RNP domain-containing protein (NCU02404) in Neurospora crassa

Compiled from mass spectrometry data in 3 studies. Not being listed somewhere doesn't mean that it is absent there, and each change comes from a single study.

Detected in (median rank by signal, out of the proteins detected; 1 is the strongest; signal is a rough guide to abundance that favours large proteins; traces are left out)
- conidia — no. 400 of 3600 (1 study)
- cultured cells — no. 440 of 3200 (2 studies, 380 to 500)
- mycelium — no. 480 of 3600 (1 study)